## SMARCD1 (SWI/SNF related, matrix associated, actin dependent regulator of chromatin, subfamily d, member 1), Gallus gallus

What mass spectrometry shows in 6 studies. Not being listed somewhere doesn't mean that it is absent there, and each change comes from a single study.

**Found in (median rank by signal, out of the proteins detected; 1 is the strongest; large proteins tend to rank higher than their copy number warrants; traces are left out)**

• chondrogenic micromass culture  rank 1600 of 5900 (1 study)
• midbrain  rank 2300 of 5800 (1 study)
• DT40 cells  rank 2600 of 5100 (2 studies, 2300 to 2800)
• bursa of Fabricius (Gallus gallus with Reticuloendotheliosis virus)  rank 3000 of 5600 (1 study)
• brain  rank 3500 of 6300 (1 study)

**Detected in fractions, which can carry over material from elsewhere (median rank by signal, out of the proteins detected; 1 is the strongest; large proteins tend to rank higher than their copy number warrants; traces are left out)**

• DT40 cells, chromatin  rank 1200 of 4200 (1 study)

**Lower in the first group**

• day 15 vs day 1 of chondrogenic culture, in chondrogenic micromass cultures from chicken embryonic limb bud chondroprogenitor cells: 4.5× (n=3)
• day 6 vs day 1 of chondrogenic culture, in chondrogenic micromass cultures from chicken embryonic limb bud chondroprogenitor cells: 1.9× (n=3)